Title: Xenopus laevis ranbp2.S, E3 SUMO-protein ligase RanBP2 [A0A8J0UNV9]

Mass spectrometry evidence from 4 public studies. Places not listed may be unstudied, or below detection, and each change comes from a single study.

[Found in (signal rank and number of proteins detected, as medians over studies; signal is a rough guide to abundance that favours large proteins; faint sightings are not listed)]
oocytes | rank 1800 of 5100 (1 study)

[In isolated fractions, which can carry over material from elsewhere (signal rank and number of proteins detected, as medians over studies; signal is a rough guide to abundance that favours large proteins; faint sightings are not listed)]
egg extract, chromatin | rank 120 of 840 (2 studies, 85 to 150)

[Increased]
sucrose gradient fraction 10 of interphase egg extract from Xenopus laevis; Ran-L43E and PEG 3350 (lamin assembly conditions) vs buffer only: 14× (n=3)

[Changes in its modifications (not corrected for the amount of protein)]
S2024 phosphorylation (A0A8J0UNV9): progesterone-matured Xenopus laevis oocytes injected with HA-TRIM21 mRNA; Gwl depletion vs control antibody, 4 h after germinal vesicle breakdown: quantified only in control GVBD+4h (n=5)
S2064 phosphorylation (A0A8J0UNV9): progesterone-matured Xenopus laevis oocytes injected with HA-TRIM21 mRNA; Gwl depletion vs control antibody, at germinal vesicle breakdown: 2.9× higher (n=5)
T1134 phosphorylation (A0A8J0UNV9): progesterone-matured Xenopus laevis oocytes injected with HA-TRIM21 mRNA; Gwl depletion vs control antibody, at germinal vesicle breakdown: 6.2× lower (n=5)
T1134 phosphorylation (A0A8J0UNV9): progesterone-matured Xenopus laevis oocytes injected with HA-TRIM21 mRNA; Gwl depletion vs control antibody, 4 h after germinal vesicle breakdown: 37× lower (n=5)
T2606 phosphorylation (A0A8J0UNV9): progesterone-matured Xenopus laevis oocytes injected with HA-TRIM21 mRNA; Gwl depletion vs control antibody, 4 h after germinal vesicle breakdown: 12× lower (n=5)